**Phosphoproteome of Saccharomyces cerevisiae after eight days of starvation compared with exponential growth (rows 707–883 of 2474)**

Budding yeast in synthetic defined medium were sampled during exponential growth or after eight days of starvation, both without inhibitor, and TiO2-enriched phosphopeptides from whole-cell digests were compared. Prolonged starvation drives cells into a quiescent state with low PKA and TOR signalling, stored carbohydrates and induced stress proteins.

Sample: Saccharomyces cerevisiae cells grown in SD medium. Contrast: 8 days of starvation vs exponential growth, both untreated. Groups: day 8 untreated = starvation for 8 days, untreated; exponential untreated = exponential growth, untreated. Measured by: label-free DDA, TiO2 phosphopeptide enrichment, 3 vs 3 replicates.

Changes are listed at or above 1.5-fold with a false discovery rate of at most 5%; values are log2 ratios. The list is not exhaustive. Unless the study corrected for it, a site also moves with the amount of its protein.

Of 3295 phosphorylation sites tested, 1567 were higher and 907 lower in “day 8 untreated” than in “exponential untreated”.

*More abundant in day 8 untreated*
* ESC1 S918 – Silent chromatin protein ESC1 [Q03661]	+3.1, 3/3 agree, q=0.0004
* VNX1 S121 – Low affinity vacuolar monovalent cation/H(+) antiporter [P42839]	+3.1, 3/3 agree, q=9e-05
* YPI1 S131 – Type 1 phosphatases regulator YPI1 [P43587]	+3.1, 3/3 agree, q=0.0002
* YNL115C S22 – Uncharacterized vacuolar membrane protein YNL115C [P53925]	+3.1, 3/3 agree, q=7e-05
* VID28 S226 – GID complex subunit 5 [P40547]	+3.1, 3/3 agree, q=6e-05
* ASK10 S627 – Activator of SKN7 protein 10 [P48361]	+3.1, 2/2 agree, q=0.0002
* MIL1 S435 – Probable lipase MIL1 [P43564]	+3.1, 3/3 agree, q=0.0001
* SEC7 S1057 – ADP-ribosylation factor guanine nucleotide-exchange factor SEC7 [P11075]	+3.1, 3/3 agree, q=0.006
* ABP1 S313 – Actin-binding protein [P15891]	+3.1, 3/3 agree, q=2e-05
* CHS5 S579 – Chitin biosynthesis protein CHS5 [Q12114]	+3.1, 3/3 agree, q=3e-05
* SET3 S680 – SET domain-containing protein 3 [P36124]	+3.0, 3/3 agree, q=0.002
* PIG2 S162 – GSY2-interacting protein PIG2 [P40187]	+3.0, 3/3 agree, q=7e-05
* RPL27B T98 – Large ribosomal subunit protein eL27B [P0C2H7]	+3.0, 3/3 agree, q=5e-05
* SOD1 S103 – Superoxide dismutase [Cu-Zn] [P00445]	+3.0, 3/3 agree, q=0.0002
* YCF1 S869 – Metal resistance protein YCF1 [P39109]	+3.0, 3/3 agree, q=0.002
* FMP45 S290 – SUR7 family protein FMP45 [Q07651]	+3.0, 3/3 agree, q=0.0004
* ABP1 T181 – Actin-binding protein [P15891]	+3.0, 3/3 agree, q=3e-05
* PFK1 S189 – ATP-dependent 6-phosphofructokinase subunit alpha [P16861]	+3.0, 3/3 agree, q=9e-05
* SWA2 S52 – Auxilin-like clathrin uncoating factor SWA2 [Q06677]	+3.0, 3/3 agree, q=4e-05
* ESF1 S369 – Pre-rRNA-processing protein ESF1 [Q06344]	+3.0, 3/3 agree, q=5e-05
* ARG82 S97 – Inositol polyphosphate multikinase [P07250]	+3.0, 3/3 agree, q=2e-05
* TPM1 S112 – Tropomyosin-1 [P17536]	+3.0, 3/3 agree, q=0.003
* ABP1 S183 – Actin-binding protein [P15891]	+3.0, 3/3 agree, q=5e-05
* JIP4 S321 – Uncharacterized protein JIP4 [Q03361]	+3.0, 2/2 agree, q=0.001
* HOM3 S344 – Aspartokinase [P10869]	+3.0, 2/2 agree, q=0.0009
* TCB3 S1340 – Tricalbin-3 [Q03640]	+2.9, 3/3 agree, q=4e-05
* RRP3 S47 – ATP-dependent rRNA helicase RRP3 [P38712]	+2.9, 3/3 agree, q=4e-05
* VID28 S222 – GID complex subunit 5 [P40547]	+2.9, 3/3 agree, q=8e-05
* STB2 S594 – Protein STB2 [P46679]	+2.9, 3/3 agree, q=0.0004
* VIP1 S77 – Inositol hexakisphosphate and diphosphoinositol-pentakisphosphate kinase [Q06685]	+2.9, 3/3 agree, q=4e-05
* NUD1 S419 – Protein NUD1 [P32336]	+2.9, 3/3 agree, q=0.0001
* RSF2 S322 – Respiration factor 2 [P46974]	+2.9, 3/3 agree, q=9e-05
* ARP8 T237 – Actin-like protein ARP8 [Q12386]	+2.9, 3/3 agree, q=0.0002
* DBP5 S28 – ATP-dependent RNA helicase DBP5 [P20449]	+2.9, 3/3 agree, q=9e-05
* RRP5 S187 – rRNA biogenesis protein RRP5 [Q05022]	+2.9, 3/3 agree, q=4e-05
* HRK1 S498 – Serine/threonine-protein kinase HRK1 [Q08732]	+2.9, 3/3 agree, q=3e-05
* RNR2 S22 – Ribonucleoside-diphosphate reductase small chain 1 [P09938]	+2.9, 3/3 agree, q=0.0008
* ROX1 S176 – Repressor ROX1 [P25042]	+2.9, 3/3 agree, q=0.003
* DCK1 S1889 – DOCK-like protein 1 [Q06409]	+2.9, 3/3 agree, q=0.002
* YRO2 S297 – Protein YRO2 [P38079]	+2.9, 3/3 agree, q=0.001
* FUN19 S207 – SWIRM domain-containing protein FUN19 [P28003]	+2.8, 3/3 agree, q=0.0007
* VBA4 S99 – Vacuolar basic amino acid transporter 4 [Q04602]	+2.8, 3/3 agree, q=6e-05
* VIP1 S92 – Inositol hexakisphosphate and diphosphoinositol-pentakisphosphate kinase [Q06685]	+2.8, 3/3 agree, q=0.0001
* HBT1 S113 – Protein HBT1 [Q07653]	+2.8, 3/3 agree, q=0.02
* VMA2 S515 – V-type proton ATPase subunit B [P16140]	+2.8, 3/3 agree, q=4e-05
* VPS52 S51 – Vacuolar protein sorting-associated protein 52 [P39904]	+2.8, 3/3 agree, q=0.0004
* DOA4 T502 – Ubiquitin carboxyl-terminal hydrolase 4 [P32571]	+2.8, 3/3 agree, q=0.0007
* SLA1 T818 – Actin cytoskeleton-regulatory complex protein SLA1 [P32790]	+2.8, 3/3 agree, q=9e-05
* GPD2 S70 – Glycerol-3-phosphate dehydrogenase [NAD(+)] 2, mitochondrial [P41911]	+2.8, 2/2 agree, q=0.003
* CYS4 S424 – Cystathionine beta-synthase [P32582]	+2.8, 3/3 agree, q=0.0002
* ASF1 T270 – Histone chaperone ASF1 [P32447]	+2.8, 3/3 agree, q=8e-05

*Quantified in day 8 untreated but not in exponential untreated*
* REG1 S66 – Resistance to glucose repression protein 1 [Q00816]	3/3 replicates
* BNI1 S17 – Protein BNI1 [P41832]	3/3 replicates
* OSH2 T419 – Oxysterol-binding protein homolog 2 [Q12451]	3/3 replicates
* CCL1 S293 – Cyclin CCL1 [P37366]	3/3 replicates
* SAM2 S265 – S-adenosylmethionine synthase 2 [P19358]	3/3 replicates
* BDP1 T33 – Transcription factor TFIIIB component B'' [P46678]	3/3 replicates
* SIP5 S410 – Protein SIP5 [P40210]	3/3 replicates
* HBT1 S688 – Protein HBT1 [Q07653]	3/3 replicates
* GRE1 S153 – Protein GRE1 [Q08969]	3/3 replicates
* REG1 S976 – Resistance to glucose repression protein 1 [Q00816]	3/3 replicates
* EBP2 S12 – rRNA-processing protein EBP2 [P36049]	3/3 replicates
* INO80 S420 – Chromatin-remodeling ATPase INO80 [P53115]	3/3 replicates
* YHR138C S41 – Uncharacterized protein YHR138C [P38841]	3/3 replicates
* BCP1 T205 – Protein BCP1 [Q06338]	3/3 replicates
* PAI3 S15 – Protease A inhibitor 3 [P01094]	3/3 replicates
* SCD6 S238 – Protein SCD6 [P45978]	3/3 replicates
* EHT1 S121 – Medium-chain fatty acid ethyl ester synthase/esterase 2 [P38295]	3/3 replicates
* STI1 S248 – Heat shock protein STI1 [P15705]	3/3 replicates
* HBT1 S956 – Protein HBT1 [Q07653]	3/3 replicates
* CDC37 S172 – Hsp90 co-chaperone Cdc37 [P06101]	3/3 replicates
* ADK1 T160 – Adenylate kinase [P07170]	3/3 replicates
* ALO1 S378 – D-arabinono-1,4-lactone oxidase [P54783]	3/3 replicates
* MSC3 S367 – Meiotic sister-chromatid recombination protein 3 [Q05812]	3/3 replicates
* GPT2 S664 – Glycerol-3-phosphate O-acyltransferase 2 [P36148]	3/3 replicates
* CPR1 S142 – Peptidyl-prolyl cis-trans isomerase [P14832]	3/3 replicates
* HIS7 S351 – Imidazole glycerol phosphate synthase hisHF [P33734]	3/3 replicates
* WTM2 T110 – Transcriptional modulator WTM2 [Q12206]	3/3 replicates
* EAF3 S159 – Chromatin modification-related protein EAF3 [Q12432]	3/3 replicates
* RNR2 S24 – Ribonucleoside-diphosphate reductase small chain 1 [P09938]	3/3 replicates
* ASN2 T205 – Asparagine synthetase [glutamine-hydrolyzing] 2 [P49090]	3/3 replicates
* YKL050C S802 – Uncharacterized protein YKL050C [P35736]	3/3 replicates
* ESS1 S161 – Peptidyl-prolyl cis-trans isomerase ESS1 [P22696]	3/3 replicates
* SAP1 S405 – Protein SAP1 [P39955]	3/3 replicates
* RTK1 S14 – Probable serine/threonine-protein kinase RTK1 [Q12100]	3/3 replicates
* TRM7 S69 – tRNA (cytidine(32)/guanosine(34)-2'-O)-methyltransferase [P38238]	3/3 replicates
* PBS2 S17 – MAP kinase kinase PBS2 [P08018]	3/3 replicates
* RPS9B S162 – Small ribosomal subunit protein uS4B [P05755]	3/3 replicates
* GIP4 T597 – GLC7-interacting protein 4 [P39732]	3/3 replicates
* VID27 T220 and/or S222 – Vacuolar import and degradation protein 27 [P40157]	3/3 replicates
* TPS1 S226 – Alpha,alpha-trehalose-phosphate synthase [UDP-forming] 56 kDa subunit [Q00764]	3/3 replicates
* NOP13 T105 – Nucleolar protein 13 [P53883]	3/3 replicates
* CCC1 T32 – Protein CCC1 [P47818]	3/3 replicates
* GLG1 S477 – Glycogenin-1 [P36143]	3/3 replicates
* GLG1 S481 – Glycogenin-1 [P36143]	3/3 replicates
* GAL83 S279 – SNF1 protein kinase subunit beta-3 [Q04739]	3/3 replicates
* HSP104 T87 – Heat shock protein 104 [P31539]	3/3 replicates
* TIF35 S60 and/or S64 – Eukaryotic translation initiation factor 3 subunit G [Q04067]	3/3 replicates
* KEL1 T729 – Kelch repeat-containing protein 1 [P38853]	3/3 replicates
* ERG6 T373 – Sterol 24-C-methyltransferase ERG6 [P25087]	3/3 replicates
* FAR11 T520 – Factor arrest protein 11 [P53917]	3/3 replicates

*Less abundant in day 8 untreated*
* PMD1 S1309 – Negative regulator of sporulation PMD1 [P32634]	-3.0, 2/2 agree, q=0.001
* SEC31 S836 – Protein transport protein SEC31 [P38968]	-2.9, 2/2 agree, q=0.0002
* JSN1 S157 – Protein JSN1 [P47135]	-2.9, 2/2 agree, q=0.0005
* WHI5 S156 – G1-specific transcriptional repressor WHI5 [Q12416]	-2.9, 3/3 agree, q=6e-05
* DGR2 S716 – 2-deoxy-glucose resistant protein 2 [P32330]	-2.9, 2/2 agree, q=0.0002
* MSN4 S488 – Zinc finger protein MSN4 [P33749]	-2.9, 3/3 agree, q=7e-05
* QDR2 T38 – Quinidine resistance protein 2 [P40474]	-2.9, 3/3 agree, q=4e-05
* TDA11 S29 – Topoisomerase I damage affected protein 11 [P38854]	-2.9, 3/3 agree, q=0.0001
* WHI5 S154 – G1-specific transcriptional repressor WHI5 [Q12416]	-2.9, 3/3 agree, q=6e-05
* MSG5 S22 – Tyrosine-protein phosphatase MSG5 [P38590]	-2.9, 2/2 agree, q=0.0005
* FLC3 S779 – Putative flavin carrier protein 3 [P53121]	-2.9, 2/2 agree, q=0.0001
* PIB2 S53 – Glutamine sensor PIB2 [P53191]	-2.9, 2/2 agree, q=0.002
* UME6 S141 – Transcriptional regulatory protein UME6 [P39001]	-2.8, 3/3 agree, q=0.0008
* MCM3 S779 – DNA replication licensing factor MCM3 [P24279]	-2.8, 3/3 agree, q=0.0003
* PIN4 S194 – RNA-binding protein PIN4 [P34217]	-2.8, 3/3 agree, q=5e-05
* BLM10 S11 – Proteasome activator BLM10 [P43583]	-2.8, 2/2 agree, q=0.001
* SKY1 S449 – Serine/threonine-protein kinase SKY1 [Q03656]	-2.8, 3/3 agree, q=4e-05
* SKG3 S684 – Protein SKG3 [Q06315]	-2.8, 3/3 agree, q=0.0002
* STE20 S547 – Serine/threonine-protein kinase STE20 [Q03497]	-2.8, 3/3 agree, q=2e-05
* PAL1 T153 – Protein PAL1 [Q05518]	-2.8, 3/3 agree, q=0.0006
* PAR32 S39 – Protein PAR32 [Q12515]	-2.8, 3/3 agree, q=9e-05
* CRN1 S454 – Coronin-like protein [Q06440]	-2.8, 3/3 agree, q=0.0003
* BUL2 T22 – Ubiquitin ligase-binding protein BUL2 [Q03758]	-2.8, 3/3 agree, q=0.0001
* DRE2 S206 – Fe-S cluster assembly protein DRE2 [P36152]	-2.8, 3/3 agree, q=9e-05
* ALY1 S569 – Arrestin-related trafficking adapter 6 [P36117]	-2.8, 2/2 agree, q=0.0003
* MON2 S564 – Protein MON2 [P48563]	-2.8, 3/3 agree, q=8e-05
* RIM15 S1764 – Serine/threonine-protein kinase RIM15 [P43565]	-2.8, 3/3 agree, q=9e-05
* ATG13 S428 – Autophagy-related protein 13 [Q06628]	-2.8, 3/3 agree, q=0.0001
* MLF3 S14 – Protein MLF3 [P32047]	-2.8, 3/3 agree, q=8e-05
* PAR32 S141 – Protein PAR32 [Q12515]	-2.7, 3/3 agree, q=4e-05
* STE20 T555 – Serine/threonine-protein kinase STE20 [Q03497]	-2.7, 3/3 agree, q=6e-05
* NUP53 S297 – Nucleoporin NUP53 [Q03790]	-2.7, 2/2 agree, q=0.0004
* TY1B-PL S404 – Transposon Ty1-PL Gag-Pol polyprotein [Q12414]	-2.7, 2/2 agree, q=0.0008
* NDC1 S401 – Nucleoporin NDC1 [P32500]	-2.7, 3/3 agree, q=4e-05
* PAT1 S457 – Deadenylation-dependent mRNA-decapping factor PAT1 [P25644]	-2.7, 3/3 agree, q=0.0002
* PKH1 S493 – Serine/threonine-protein kinase PKH1 [Q03407]	-2.7, 2/2 agree, q=0.002
* YLR257W T8 – Uncharacterized protein YLR257W [Q06146]	-2.7, 3/3 agree, q=0.02
* ACF4 S62 – Assembly-complementing factor 4 [P47129]	-2.7, 2/2 agree, q=0.0007
* GIP3 S66 – GLC7-interacting protein 3 [Q03016]	-2.7, 3/3 agree, q=4e-05
* SUM1 S623 – Suppressor of mar1-1 protein [P46676]	-2.7, 3/3 agree, q=5e-05
* MGA2 S800 – Protein MGA2 [P40578]	-2.7, 2/2 agree, q=0.001
* MSN2 S208 – Zinc finger protein MSN2 [P33748]	-2.7, 2/2 agree, q=0.0002
* VSB1 S140 – Vacuolar basic amino acid transporter VSB1 [P53273]	-2.7, 2/2 agree, q=0.001
* SMY1 S566 and/or S570 – Kinesin-related protein SMY1 [P32364]	-2.7, 2/2 agree, q=0.0007
* NHA1 S774 – Na(+)/H(+) antiporter [Q99271]	-2.7, 3/3 agree, q=0.0002
* EFR3 S771 – Protein EFR3 [Q03653]	-2.7, 3/3 agree, q=5e-05
* YEL1 S26 – Guanine-nucleotide exchange factor YEL1 [P34225]	-2.7, 2/2 agree, q=0.0003
* NET1 S385 – Nucleolar protein NET1 [P47035]	-2.7, 3/3 agree, q=0.0001
* MED2 S6 – Mediator of RNA polymerase II transcription subunit 2 [Q12124]	-2.7, 2/2 agree, q=0.0003
* RGC1 S813 and/or T817 – Regulator of the glycerol channel 1 [Q06108]	-2.7, 2/2 agree, q=0.002

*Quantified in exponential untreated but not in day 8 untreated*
* PSK2 T118 – Serine/threonine-protein kinase PSK2 [Q08217]	3/3 replicates
* YTA6 S278 – Probable 26S proteasome subunit YTA6 [P40328]	3/3 replicates
* FPS1 S172 – Glycerol uptake/efflux facilitator protein [P23900]	3/3 replicates
* AQR1 S6 and/or T9 – Probable transporter AQR1 [P53943]	3/3 replicates
* HOF1 S370 – Cytokinesis protein 2 [Q05080]	3/3 replicates
* NUP159 S735 – Nucleoporin NUP159 [P40477]	3/3 replicates
* SKO1 S558 – CRE-binding bZIP protein SKO1 [Q02100]	3/3 replicates
* SLK19 S216 – Kinetochore protein SLK19 [Q08581]	3/3 replicates
* LCB4 S154 – Sphingoid long chain base kinase 4 [Q12246]	3/3 replicates
* TPO4 S646 – Polyamine transporter 4 [Q12256]	3/3 replicates
* PEX30 S424 – Peroxisomal membrane protein PEX30 [Q06169]	3/3 replicates
* NUP60 S162 – Nucleoporin NUP60 [P39705]	3/3 replicates
* UME6 S645 – Transcriptional regulatory protein UME6 [P39001]	3/3 replicates
* SMY2 T70 – Protein SMY2 [P32909]	3/3 replicates
* MKS1 S518 – Negative regulator of RAS-cAMP pathway [P34072]	3/3 replicates
* ENT1 T386 – Epsin-1 [Q12518]	3/3 replicates
* BUD4 S811 – Bud site selection protein 4 [P47136]	3/3 replicates
* PIF1 S170 – ATP-dependent DNA helicase PIF1 [P07271]	3/3 replicates
* TY1B-PL S956 – Transposon Ty1-PL Gag-Pol polyprotein [Q12414]	3/3 replicates
* SEC16 S762 – COPII coat assembly protein SEC16 [P48415]	3/3 replicates
* PWP2 S912 – Periodic tryptophan protein 2 [P25635]	3/3 replicates
* FPK1 S426 – Flippase kinase 1 [P53739]	3/3 replicates
* FKH2 S833 – Fork head protein homolog 2 [P41813]	3/3 replicates
* MSG5 S98 – Tyrosine-protein phosphatase MSG5 [P38590]	3/3 replicates
* ALE1 S610 – Lysophospholipid acyltransferase [Q08548]	3/3 replicates
* CET1 S124 – mRNA-capping enzyme subunit beta [O13297]	3/3 replicates